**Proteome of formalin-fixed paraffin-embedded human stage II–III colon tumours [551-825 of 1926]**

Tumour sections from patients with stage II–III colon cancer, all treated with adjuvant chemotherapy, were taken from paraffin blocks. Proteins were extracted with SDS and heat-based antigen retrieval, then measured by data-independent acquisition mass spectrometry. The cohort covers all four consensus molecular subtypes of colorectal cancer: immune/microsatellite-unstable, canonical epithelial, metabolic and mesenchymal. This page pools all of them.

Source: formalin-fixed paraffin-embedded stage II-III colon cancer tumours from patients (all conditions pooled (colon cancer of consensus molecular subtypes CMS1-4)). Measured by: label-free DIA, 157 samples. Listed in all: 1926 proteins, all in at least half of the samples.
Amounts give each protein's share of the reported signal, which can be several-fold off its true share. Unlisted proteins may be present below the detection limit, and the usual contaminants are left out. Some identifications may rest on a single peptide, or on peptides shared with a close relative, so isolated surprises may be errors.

rank,gene,protein id,protein,abundance (%),detected in
551,CTSZ,spQ9UBR2CATZ_HUMAN,Cathepsin Z,0.03,156/157
552,KPNB1,spQ14974IMB1_HUMAN,Importin subunit beta-1,0.029,157/157
553,ITGA6,spP23229ITA6_HUMAN,Integrin alpha-6,0.029,156/157
554,RPL23,spP62829RL23_HUMAN,60S ribosomal protein L23,0.029,157/157
555,LYZ,spP61626LYSC_HUMAN,Lysozyme C,0.029,152/157
556,AKR7A2,spO43488ARK72_HUMAN,Aflatoxin B1 aldehyde reductase member 2,0.029,154/157
557,HSD17B8,spQ92506DHB8_HUMAN,(3R)-3-hydroxyacyl-CoA dehydrogenase,0.029,152/157
558,LMOD1,spP29536LMOD1_HUMAN,Leiomodin-1,0.029,148/157
559,MTDH,spQ86UE4LYRIC_HUMAN,Protein LYRIC,0.029,155/157
560,AMPD2,spQ01433AMPD2_HUMAN,AMP deaminase 2,0.029,154/157
561,RABL6,spQ3YEC7RABL6_HUMAN,Rab-like protein 6,0.029,139/157
562,LRG1,spP02750A2GL_HUMAN,Leucine-rich alpha-2-glycoprotein,0.029,154/157
563,SRSF9,spQ13242SRSF9_HUMAN,Serine/arginine-rich splicing factor 9,0.029,153/157
564,TOR1AIP1,spQ5JTV8TOIP1_HUMAN,Torsin-1A-interacting protein 1,0.028,155/157
565,PPP1R7,spQ15435PP1R7_HUMAN,Protein phosphatase 1 regulatory subunit 7,0.028,157/157
566,NPM3,spO75607NPM3_HUMAN,Nucleoplasmin-3,0.028,154/157
567,DBNL,spQ9UJU6DBNL_HUMAN,Drebrin-like protein,0.028,156/157
568,MDH2,spP40926MDHM_HUMAN,"Malate dehydrogenase, mitochondrial",0.028,157/157
569,SH3BGRL,spO75368SH3L1_HUMAN,SH3 domain-binding glutamic acid-rich-like protein,0.028,157/157
570,CLU,spP10909CLUS_HUMAN,Clusterin,0.028,157/157
571,VIL1,spP09327VILI_HUMAN,Villin-1,0.028,155/157
572,TXN,spP10599THIO_HUMAN,Thioredoxin,0.028,157/157
573,CALR,spP27797CALR_HUMAN,Calreticulin,0.028,129/157
574,SPARC,spP09486SPRC_HUMAN,,0.028,137/157
575,XRN2,spQ9H0D6XRN2_HUMAN,5'-3' exoribonuclease 2,0.028,150/157
576,EDF1,spO60869EDF1_HUMAN,Endothelial differentiation-related factor 1,0.028,157/157
577,RNASE3,spP12724ECP_HUMAN,Eosinophil cationic protein,0.028,155/157
578,IGHV1-69-2,spA0A0G2JMI3HV692_HUMAN,Immunoglobulin heavy variable 1-69-2,0.028,134/157
579,ALDH1A1,spP00352AL1A1_HUMAN,Retinal dehydrogenase 1,0.028,148/157
580,ACADM,spP11310ACADM_HUMAN,"Medium-chain specific acyl-CoA dehydrogenase, mitochondrial",0.028,155/157
581,CARHSP1,spQ9Y2V2CHSP1_HUMAN,Calcium-regulated heat-stable protein 1,0.028,155/157
582,ARPC3,spO15145ARPC3_HUMAN,Actin-related protein 2/3 complex subunit 3,0.027,156/157
583,FABP1,spP07148FABPL_HUMAN,"Fatty acid-binding protein, liver",0.027,140/157
584,EIF5A,spP63241IF5A1_HUMAN,Eukaryotic translation initiation factor 5A-1,0.027,157/157
585,RABIF,spP47224MSS4_HUMAN,Guanine nucleotide exchange factor MSS4,0.027,145/157
586,VCP,spP55072TERA_HUMAN,Transitional endoplasmic reticulum ATPase,0.027,157/157
587,CCT6A,spP40227TCPZ_HUMAN,T-complex protein 1 subunit zeta,0.027,157/157
588,CTTN,spQ14247SRC8_HUMAN,Src substrate cortactin,0.027,154/157
589,NAGK,spQ9UJ70NAGK_HUMAN,N-acetyl-D-glucosamine kinase,0.027,154/157
590,PCBP2,spQ15366PCBP2_HUMAN,Poly(rC)-binding protein 2,0.027,126/157
591,RPS15A,spP62244RS15A_HUMAN,40S ribosomal protein S15a,0.027,157/157
592,STARD10,spQ9Y365STA10_HUMAN,START domain-containing protein 10,0.027,151/157
593,AOC3,spQ16853AOC3_HUMAN,Membrane primary amine oxidase,0.027,156/157
594,SEC16A,spO15027SC16A_HUMAN,Protein transport protein Sec16A,0.027,156/157
595,THRAP3,spQ9Y2W1TR150_HUMAN,Thyroid hormone receptor-associated protein 3,0.027,149/157
596,VARS1,spP26640SYVC_HUMAN,Valine--tRNA ligase,0.027,157/157
597,MZB1,spQ8WU39MZB1_HUMAN,Marginal zone B- and B1-cell-specific protein,0.027,152/157
598,SSBP1,spQ04837SSBP_HUMAN,"Single-stranded DNA-binding protein, mitochondrial",0.027,151/157
599,LTF,spP02788TRFL_HUMAN,Lactotransferrin,0.026,148/157
600,BLOC1S2,spQ6QNY1BL1S2_HUMAN,Biogenesis of lysosome-related organelles complex 1 subunit 2,0.026,142/157
601,RPS10,spP46783RS10_HUMAN,40S ribosomal protein S10,0.026,157/157
602,PCBP1,spQ15365PCBP1_HUMAN,Poly(rC)-binding protein 1,0.026,152/157
603,AK3,spQ9UIJ7KAD3_HUMAN,"GTP:AMP phosphotransferase AK3, mitochondrial",0.026,145/157
604,RPL21,spP46778RL21_HUMAN,60S ribosomal protein L21,0.026,154/157
605,MH0262_GL0038195,MH0262_GL0038195,,0.026,140/157
606,ZNRF2,spQ8NHG8ZNRF2_HUMAN,E3 ubiquitin-protein ligase ZNRF2,0.026,119/157
607,SRSF10,spO75494SRS10_HUMAN,Serine/arginine-rich splicing factor 10,0.026,154/157
608,ARFIP1,spP53367ARFP1_HUMAN,Arfaptin-1,0.026,154/157
609,EMC7,spQ9NPA0EMC7_HUMAN,ER membrane protein complex subunit 7,0.026,141/157
610,FBP1,spP09467F16P1_HUMAN,"Fructose-1,6-bisphosphatase 1",0.026,151/157
611,HINT1,spP49773HINT1_HUMAN,Histidine triad nucleotide-binding protein 1,0.026,157/157
612,NNMT,spP40261NNMT_HUMAN,Nicotinamide N-methyltransferase,0.026,155/157
613,MPST,spP25325THTM_HUMAN,3-mercaptopyruvate sulfurtransferase,0.026,156/157
614,FKBP1A,spP62942FKB1A_HUMAN,Peptidyl-prolyl cis-trans isomerase FKBP1A,0.026,155/157
615,TPSB2,spP20231TRYB2_HUMAN,Tryptase beta-2,0.026,154/157
616,RPL35,spP42766RL35_HUMAN,60S ribosomal protein L35,0.026,157/157
617,PRKDC,spP78527PRKDC_HUMAN,DNA-dependent protein kinase catalytic subunit,0.026,149/157
618,LARP1,spQ6PKG0LARP1_HUMAN,La-related protein 1,0.026,154/157
619,CAVIN3,spQ969G5CAVN3_HUMAN,Caveolae-associated protein 3,0.025,153/157
620,HP1BP3,spQ5SSJ5HP1B3_HUMAN,Heterochromatin protein 1-binding protein 3,0.025,156/157
621,SSR4,spP51571SSRD_HUMAN,Translocon-associated protein subunit delta,0.025,134/157
622,FARSA,spQ9Y285SYFA_HUMAN,Phenylalanine--tRNA ligase alpha subunit,0.025,157/157
623,PSPC1,spQ8WXF1PSPC1_HUMAN,Paraspeckle component 1,0.025,153/157
624,FKBP9,spO95302FKBP9_HUMAN,Peptidyl-prolyl cis-trans isomerase FKBP9,0.025,140/157
625,CRIP1,spP50238CRIP1_HUMAN,Cysteine-rich protein 1,0.025,145/157
626,EPS8L3,spQ8TE67ES8L3_HUMAN,Epidermal growth factor receptor kinase substrate 8-like protein 3,0.025,148/157
627,HCFC1,spP51610HCFC1_HUMAN,Host cell factor 1,0.025,155/157
628,WASL,spO00401WASL_HUMAN,Neural Wiskott-Aldrich syndrome protein,0.025,145/157
629,RAC2,spP15153RAC2_HUMAN,Ras-related C3 botulinum toxin substrate 2,0.025,141/157
630,CAPZA2,spP47755CAZA2_HUMAN,F-actin-capping protein subunit alpha-2,0.025,157/157
631,ICAM1,spP05362ICAM1_HUMAN,Intercellular adhesion molecule 1,0.025,149/157
632,AHSG,spP02765FETUA_HUMAN,Alpha-2-HS-glycoprotein,0.025,151/157
633,NCEH1,spQ6PIU2NCEH1_HUMAN,Neutral cholesterol ester hydrolase 1,0.025,136/157
634,SRRT,spQ9BXP5SRRT_HUMAN,Serrate RNA effector molecule homolog,0.025,151/157
635,DDX3X,spO00571DDX3X_HUMAN,ATP-dependent RNA helicase DDX3X,0.025,154/157
636,MUC13,spQ9H3R2MUC13_HUMAN,Mucin-13,0.025,144/157
637,PEBP1,spP30086PEBP1_HUMAN,Phosphatidylethanolamine-binding protein 1,0.024,157/157
638,LRP1,spQ07954LRP1_HUMAN,Prolow-density lipoprotein receptor-related protein 1,0.024,154/157
639,MAP7D1,spQ3KQU3MA7D1_HUMAN,MAP7 domain-containing protein 1,0.024,147/157
640,ATP5PO,spP48047ATPO_HUMAN,"ATP synthase subunit O, mitochondrial",0.024,155/157
641,PSMB6,spP28072PSB6_HUMAN,Proteasome subunit beta type-6,0.024,136/157
642,CPNE1,spQ99829CPNE1_HUMAN,Copine-1,0.024,156/157
643,CTNNA1,spP35221CTNA1_HUMAN,Catenin alpha-1,0.024,156/157
644,GDI2,spP50395GDIB_HUMAN,Rab GDP dissociation inhibitor beta,0.024,154/157
645,COX5B,spP10606COX5B_HUMAN,"Cytochrome c oxidase subunit 5B, mitochondrial",0.024,157/157
646,EMD,spP50402EMD_HUMAN,Emerin,0.024,155/157
647,CAPZB,spP47756CAPZB_HUMAN,F-actin-capping protein subunit beta,0.024,148/157
648,GFUS,spQ13630FCL_HUMAN,GDP-L-fucose synthase,0.024,148/157
649,SH3GL1,spQ99961SH3G1_HUMAN,Endophilin-A2,0.024,153/157
650,CPT1A,spP50416CPT1A_HUMAN,"Carnitine O-palmitoyltransferase 1, liver isoform",0.024,133/157
651,PML,spP29590PML_HUMAN,Protein PML,0.024,152/157
652,NEDD8,spQ15843NEDD8_HUMAN,,0.024,154/157
653,PFDN1,spO60925PFD1_HUMAN,Prefoldin subunit 1,0.024,152/157
654,ANP32A,spP39687AN32A_HUMAN,Acidic leucine-rich nuclear phosphoprotein 32 family member A,0.024,155/157
655,TUBA4A,spP68366TBA4A_HUMAN,Tubulin alpha-4A chain,0.024,138/157
656,LARS1,spQ9P2J5SYLC_HUMAN,"Leucine--tRNA ligase, cytoplasmic",0.024,113/157
657,BCAP31,spP51572BAP31_HUMAN,B-cell receptor-associated protein 31,0.024,145/157
658,AIP,spO00170AIP_HUMAN,AH receptor-interacting protein,0.024,140/157
659,PFDN2,spQ9UHV9PFD2_HUMAN,Prefoldin subunit 2,0.024,156/157
660,SYNPO2,spQ9UMS6SYNP2_HUMAN,Synaptopodin-2,0.024,138/157
661,SF3A3,spQ12874SF3A3_HUMAN,Splicing factor 3A subunit 3,0.024,146/157
662,SERPINB6,spP35237SPB6_HUMAN,Serpin B6,0.024,129/157
663,COX4I1,spP13073COX41_HUMAN,"Cytochrome c oxidase subunit 4 isoform 1, mitochondrial",0.024,155/157
664,PPP2CB,spP62714PP2AB_HUMAN,Serine/threonine-protein phosphatase 2A catalytic subunit beta isoform,0.023,150/157
665,HSD17B10,spQ99714HCD2_HUMAN,3-hydroxyacyl-CoA dehydrogenase type-2,0.023,157/157
666,NIBAN2,spQ96TA1NIBA2_HUMAN,Protein Niban 2,0.023,144/157
667,MATR3,spP43243MATR3_HUMAN,Matrin-3,0.023,157/157
668,RPS24,spP62847RS24_HUMAN,40S ribosomal protein S24,0.023,151/157
669,YWHAQ,spP273481433T_HUMAN,14-3-3 protein theta,0.023,145/157
670,PSMA6,spP60900PSA6_HUMAN,Proteasome subunit alpha type-6,0.023,153/157
671,CCDC124,spQ96CT7CC124_HUMAN,Coiled-coil domain-containing protein 124,0.023,157/157
672,CAST,spP20810ICAL_HUMAN,Calpastatin,0.023,156/157
673,CKMT1A,spP12532KCRU_HUMAN,"Creatine kinase U-type, mitochondrial",0.023,151/157
674,ACOT1,spQ86TX2ACOT1_HUMAN,Acyl-coenzyme A thioesterase 1,0.023,156/157
675,GPNMB,spQ14956GPNMB_HUMAN,Transmembrane glycoprotein NMB,0.023,128/157
676,RPL34,spP49207RL34_HUMAN,60S ribosomal protein L34,0.023,156/157
677,GLRX,spP35754GLRX1_HUMAN,Glutaredoxin-1,0.023,137/157
678,RPS7,spP62081RS7_HUMAN,40S ribosomal protein S7,0.023,157/157
679,NCSTN,spQ92542NICA_HUMAN,Nicastrin,0.023,143/157
680,GMPPB,spQ9Y5P6GMPPB_HUMAN,Mannose-1-phosphate guanyltransferase beta,0.023,129/157
681,DDX39B,spQ13838DX39B_HUMAN,Spliceosome RNA helicase DDX39B,0.023,157/157
682,HDGF,spP51858HDGF_HUMAN,Hepatoma-derived growth factor,0.023,153/157
683,BSG,spP35613BASI_HUMAN,Basigin,0.023,142/157
684,CGGBP1,spQ9UFW8CGBP1_HUMAN,CGG triplet repeat-binding protein 1,0.023,142/157
685,ITGA1,spP56199ITA1_HUMAN,Integrin alpha-1,0.023,155/157
686,TMOD3,spQ9NYL9TMOD3_HUMAN,Tropomodulin-3,0.023,151/157
687,DSP,spP15924DESP_HUMAN,Desmoplakin,0.022,141/157
688,EEF1B2,spP24534EF1B_HUMAN,Elongation factor 1-beta,0.022,156/157
689,SNRPD1,spP62314SMD1_HUMAN,Small nuclear ribonucleoprotein Sm D1,0.022,153/157
690,JPT1,spQ9UK76JUPI1_HUMAN,Jupiter microtubule associated homolog 1,0.022,157/157
691,PSMA1,spP25786PSA1_HUMAN,Proteasome subunit alpha type-1,0.022,156/157
692,EFHD2,spQ96C19EFHD2_HUMAN,EF-hand domain-containing protein D2,0.022,157/157
693,DYNC1H1,spQ14204DYHC1_HUMAN,Cytoplasmic dynein 1 heavy chain 1,0.022,155/157
694,TNXB,spP22105TENX_HUMAN,Tenascin-X,0.022,156/157
695,SCAMP2,spO15127SCAM2_HUMAN,Secretory carrier-associated membrane protein 2,0.022,156/157
696,KNG1,spP01042KNG1_HUMAN,Kininogen-1,0.022,156/157
697,DERPC,spP0CG12DERPC_HUMAN,Decreased expression in renal and prostate cancer protein,0.022,147/157
698,C1S,spP09871C1S_HUMAN,Complement C1s subcomponent,0.022,138/157
699,JPT2,spQ9H910JUPI2_HUMAN,Jupiter microtubule associated homolog 2,0.022,153/157
700,IMPA1,spP29218IMPA1_HUMAN,Inositol monophosphatase 1,0.022,141/157
701,PYGB,spP11216PYGB_HUMAN,"Glycogen phosphorylase, brain form",0.022,156/157
702,SART3,spQ15020SART3_HUMAN,Squamous cell carcinoma antigen recognized by T-cells 3,0.022,153/157
703,RPS23,spP62266RS23_HUMAN,40S ribosomal protein S23,0.022,154/157
704,HNRNPUL2,spQ1KMD3HNRL2_HUMAN,Heterogeneous nuclear ribonucleoprotein U-like protein 2,0.022,156/157
705,TMED10,spP49755TMEDA_HUMAN,Transmembrane emp24 domain-containing protein 10,0.022,147/157
706,SET,spQ01105SET_HUMAN,Protein SET,0.022,150/157
707,EPX,spP11678PERE_HUMAN,Eosinophil peroxidase,0.022,156/157
708,DLST,spP36957ODO2_HUMAN,"Dihydrolipoyllysine-residue succinyltransferase component of 2-oxoglutarate dehydrogenase complex, mitochondrial",0.022,156/157
709,DNM2,spP50570DYN2_HUMAN,Dynamin-2,0.022,146/157
710,RPS20,spP60866RS20_HUMAN,40S ribosomal protein S20,0.022,157/157
711,ILF2,spQ12905ILF2_HUMAN,Interleukin enhancer-binding factor 2,0.022,154/157
712,C7orf50,spQ9BRJ6CG050_HUMAN,Uncharacterized protein C7orf50,0.022,150/157
713,ATP6V1A,spP38606VATA_HUMAN,V-type proton ATPase catalytic subunit A,0.022,157/157
714,BAX,spQ07812BAX_HUMAN,Apoptosis regulator BAX,0.022,157/157
715,HLA-B,P01889,"HLA class I histocompatibility antigen, B alpha chain",0.022,146/157
716,SOD1,spP00441SODC_HUMAN,Superoxide dismutase,0.021,149/157
717,DPY30,spQ9C005DPY30_HUMAN,Protein dpy-30 homolog,0.021,148/157
718,PAICS,spP22234PUR6_HUMAN,Multifunctional protein ADE2,0.021,151/157
719,NUP133,spQ8WUM0NU133_HUMAN,Nuclear pore complex protein Nup133,0.021,155/157
720,APCS,spP02743SAMP_HUMAN,Serum amyloid P-component,0.021,145/157
721,ATP5PF,spP18859ATP5J_HUMAN,"ATP synthase-coupling factor 6, mitochondrial",0.021,146/157
722,PRR15,spQ8IV56PRR15_HUMAN,Proline-rich protein 15,0.021,119/157
723,SCARB2,spQ14108SCRB2_HUMAN,Lysosome membrane protein 2,0.021,118/157
724,PHB2,spQ99623PHB2_HUMAN,Prohibitin-2,0.021,157/157
725,BLOC1S3,spQ6QNY0BL1S3_HUMAN,Biogenesis of lysosome-related organelles complex 1 subunit 3,0.021,140/157
726,TTR,spP02766TTHY_HUMAN,Transthyretin,0.021,157/157
727,ASPSCR1,spQ9BZE9ASPC1_HUMAN,Tether containing UBX domain for GLUT4,0.021,150/157
728,GOT1,spP17174AATC_HUMAN,"Aspartate aminotransferase, cytoplasmic",0.021,152/157
729,BLVRA,spP53004BIEA_HUMAN,Biliverdin reductase A,0.021,144/157
730,COPZ1,spP61923COPZ1_HUMAN,Coatomer subunit zeta-1,0.021,125/157
731,ARPC5L,spQ9BPX5ARP5L_HUMAN,Actin-related protein 2/3 complex subunit 5-like protein,0.021,154/157
732,FBLN1,spP23142FBLN1_HUMAN,Fibulin-1,0.021,150/157
733,PKP2,spQ99959PKP2_HUMAN,Plakophilin-2,0.021,149/157
734,RPL13A,spP40429RL13A_HUMAN,60S ribosomal protein L13a,0.021,157/157
735,HUWE1,spQ7Z6Z7HUWE1_HUMAN,E3 ubiquitin-protein ligase HUWE1,0.021,155/157
736,FASN,spP49327FAS_HUMAN,Fatty acid synthase,0.021,155/157
737,SLC25A11,spQ02978M2OM_HUMAN,Mitochondrial 2-oxoglutarate/malate carrier protein,0.021,152/157
738,UFM1,spP61960UFM1_HUMAN,Ubiquitin-fold modifier 1,0.021,155/157
739,FBL,spP22087FBRL_HUMAN,rRNA 2'-O-methyltransferase fibrillarin,0.021,151/157
740,MYOF,spQ9NZM1MYOF_HUMAN,Myoferlin,0.021,147/157
741,SF3A1,spQ15459SF3A1_HUMAN,Splicing factor 3A subunit 1,0.021,156/157
742,COL5A2,spP05997CO5A2_HUMAN,Collagen alpha-2(V) chain,0.021,142/157
743,OCIAD1,spQ9NX40OCAD1_HUMAN,OCIA domain-containing protein 1,0.021,138/157
744,SLTM,spQ9NWH9SLTM_HUMAN,SAFB-like transcription modulator,0.021,149/157
745,PLIN4,spQ96Q06PLIN4_HUMAN,Perilipin-4,0.021,143/157
746,APEH,spP13798ACPH_HUMAN,Acylamino-acid-releasing enzyme,0.021,157/157
747,SNRNP40,spQ96DI7SNR40_HUMAN,U5 small nuclear ribonucleoprotein 40 kDa protein,0.021,153/157
748,LTBP1,spQ14766LTBP1_HUMAN,Latent-transforming growth factor beta-binding protein 1,0.021,141/157
749,HNRNPF,spP52597HNRPF_HUMAN,Heterogeneous nuclear ribonucleoprotein F,0.021,156/157
750,CMPK1,spP30085KCY_HUMAN,UMP-CMP kinase,0.021,148/157
751,NOLC1,spQ14978NOLC1_HUMAN,Nucleolar and coiled-body phosphoprotein 1,0.021,141/157
752,MARCKSL1,spP49006MRP_HUMAN,MARCKS-related protein,0.021,147/157
753,HNRNPUL1,spQ9BUJ2HNRL1_HUMAN,Heterogeneous nuclear ribonucleoprotein U-like protein 1,0.021,151/157
754,SNTB2,spQ13425SNTB2_HUMAN,Beta-2-syntrophin,0.02,152/157
755,C9,spP02748CO9_HUMAN,Complement component C9,0.02,152/157
756,PDLIM4,spP50479PDLI4_HUMAN,PDZ and LIM domain protein 4,0.02,153/157
757,PIGR,spP01833PIGR_HUMAN,Polymeric immunoglobulin receptor,0.02,117/157
758,PSMA4,spP25789PSA4_HUMAN,Proteasome subunit alpha type-4,0.02,152/157
759,MARK2,spQ7KZI7MARK2_HUMAN,Serine/threonine-protein kinase MARK2,0.02,133/157
760,SUGT1,spQ9Y2Z0SGT1_HUMAN,Protein SGT1 homolog,0.02,146/157
761,NID2,spQ14112NID2_HUMAN,Nidogen-2,0.02,149/157
762,FKBP4,spQ02790FKBP4_HUMAN,Peptidyl-prolyl cis-trans isomerase FKBP4,0.02,156/157
763,ITGA3,spP26006ITA3_HUMAN,Integrin alpha-3,0.02,145/157
764,AMBP,spP02760AMBP_HUMAN,Protein AMBP,0.02,132/157
765,C11orf98,spE9PRG8CK098_HUMAN,Uncharacterized protein C11orf98,0.02,141/157
766,NUDT21,spO43809CPSF5_HUMAN,Cleavage and polyadenylation specificity factor subunit 5,0.02,155/157
767,PRRC2A,spP48634PRC2A_HUMAN,Protein PRRC2A,0.02,154/157
768,CLDN3,spO15551CLD3_HUMAN,Claudin-3,0.02,136/157
769,PPP1CB,spP62140PP1B_HUMAN,Serine/threonine-protein phosphatase PP1-beta catalytic subunit,0.02,155/157
770,CORO1C,spQ9ULV4COR1C_HUMAN,Coronin-1C,0.02,153/157
771,SEC24C,spP53992SC24C_HUMAN,Protein transport protein Sec24C,0.02,150/157
772,UQCRC1,spP31930QCR1_HUMAN,"Cytochrome b-c1 complex subunit 1, mitochondrial",0.02,157/157
773,SFXN3,spQ9BWM7SFXN3_HUMAN,Sideroflexin-3,0.02,140/157
774,YBX3,spP16989YBOX3_HUMAN,Y-box-binding protein 3,0.02,152/157
775,CNPY2,spQ9Y2B0CNPY2_HUMAN,Protein canopy homolog 2,0.02,149/157
776,HADHB,spP55084ECHB_HUMAN,"Trifunctional enzyme subunit beta, mitochondrial",0.02,153/157
777,CNN3,spQ15417CNN3_HUMAN,Calponin-3,0.02,148/157
778,IPO9,spQ96P70IPO9_HUMAN,Importin-9,0.02,131/157
779,STOML2,spQ9UJZ1STML2_HUMAN,"Stomatin-like protein 2, mitochondrial",0.02,127/157
780,NAP1L4,spQ99733NP1L4_HUMAN,Nucleosome assembly protein 1-like 4,0.02,153/157
781,PHB,spP35232PHB_HUMAN,Prohibitin,0.02,155/157
782,RPS5,spP46782RS5_HUMAN,40S ribosomal protein S5,0.02,155/157
783,CRYAB,spP02511CRYAB_HUMAN,Alpha-crystallin B chain,0.02,157/157
784,SERBP1,spQ8NC51PAIRB_HUMAN,Plasminogen activator inhibitor 1 RNA-binding protein,0.02,157/157
785,ADRM1,spQ16186ADRM1_HUMAN,Proteasomal ubiquitin receptor ADRM1,0.02,157/157
786,TF,spP02787TRFE_HUMAN,Serotransferrin,0.019,156/157
787,HMGCS2,spP54868HMCS2_HUMAN,"Hydroxymethylglutaryl-CoA synthase, mitochondrial",0.019,113/157
788,SRI,spP30626SORCN_HUMAN,Sorcin,0.019,150/157
789,TXNDC17,spQ9BRA2TXD17_HUMAN,Thioredoxin domain-containing protein 17,0.019,147/157
790,PCP4,spP48539PCP4_HUMAN,Calmodulin regulator protein PCP4,0.019,111/157
791,HNRNPL,spP14866HNRPL_HUMAN,Heterogeneous nuclear ribonucleoprotein L,0.019,153/157
792,AGA,spP20933ASPG_HUMAN,N(4)-(beta-N-acetylglucosaminyl)-L-asparaginase,0.019,136/157
793,HK1,spP19367HXK1_HUMAN,Hexokinase-1,0.019,154/157
794,RPL32,spP62910RL32_HUMAN,60S ribosomal protein L32,0.019,157/157
795,PGD,spP522096PGD_HUMAN,"6-phosphogluconate dehydrogenase, decarboxylating",0.019,146/157
796,CHADL,spQ6NUI6CHADL_HUMAN,Chondroadherin-like protein,0.019,132/157
797,PSMB8,spP28062PSB8_HUMAN,Proteasome subunit beta type-8,0.019,157/157
798,FDPS,spP14324FPPS_HUMAN,Farnesyl pyrophosphate synthase,0.019,121/157
799,SERPINB1,spP30740ILEU_HUMAN,Leukocyte elastase inhibitor,0.019,155/157
800,NAPRT,spQ6XQN6PNCB_HUMAN,Nicotinate phosphoribosyltransferase,0.019,149/157
801,NDUFS1,spP28331NDUS1_HUMAN,"NADH-ubiquinone oxidoreductase 75 kDa subunit, mitochondrial",0.019,143/157
802,COX5A,spP20674COX5A_HUMAN,"Cytochrome c oxidase subunit 5A, mitochondrial",0.019,150/157
803,WASF2,spQ9Y6W5WASF2_HUMAN,Wiskott-Aldrich syndrome protein family member 2,0.019,136/157
804,RAB6A,spP20340RAB6A_HUMAN,Ras-related protein Rab-6A,0.019,144/157
805,EIF4G1,spQ04637IF4G1_HUMAN,Eukaryotic translation initiation factor 4 gamma 1,0.019,155/157
806,TFAM,spQ00059TFAM_HUMAN,"Transcription factor A, mitochondrial",0.019,145/157
807,MYADM,spQ96S97MYADM_HUMAN,Myeloid-associated differentiation marker,0.019,136/157
808,PAFAH1B3,spQ15102PA1B3_HUMAN,Platelet-activating factor acetylhydrolase IB subunit alpha1,0.019,135/157
809,MAPK3,spP27361MK03_HUMAN,Mitogen-activated protein kinase 3,0.019,157/157
810,DSG2,spQ14126DSG2_HUMAN,Desmoglein-2,0.019,152/157
811,USP14,spP54578UBP14_HUMAN,Ubiquitin carboxyl-terminal hydrolase 14,0.019,152/157
812,APOA4,spP06727APOA4_HUMAN,Apolipoprotein A-IV,0.019,153/157
813,EHD4,spQ9H223EHD4_HUMAN,EH domain-containing protein 4,0.019,151/157
814,VDAC2,spP45880VDAC2_HUMAN,Voltage-dependent anion-selective channel protein 2,0.019,155/157
815,NUCB1,spQ02818NUCB1_HUMAN,Nucleobindin-1,0.019,157/157
816,IDH2,spP48735IDHP_HUMAN,Isocitrate dehydrogenase,0.018,153/157
817,EML4,spQ9HC35EMAL4_HUMAN,Echinoderm microtubule-associated protein-like 4,0.018,156/157
818,QSOX1,spO00391QSOX1_HUMAN,Sulfhydryl oxidase 1,0.018,140/157
819,TTLL12,spQ14166TTL12_HUMAN,Tubulin--tyrosine ligase-like protein 12,0.018,140/157
820,YWHAZ,spP631041433Z_HUMAN,14-3-3 protein zeta/delta,0.018,157/157
821,MUC2,spQ02817MUC2_HUMAN,Mucin-2,0.018,117/157
822,FKBP2,spP26885FKBP2_HUMAN,Peptidyl-prolyl cis-trans isomerase FKBP2,0.018,120/157
823,LGALS3BP,spQ08380LG3BP_HUMAN,Galectin-3-binding protein,0.018,154/157
824,CDC5L,spQ99459CDC5L_HUMAN,Cell division cycle 5-like protein,0.018,153/157
825,LAD1,spO00515LAD1_HUMAN,Ladinin-1,0.018,151/157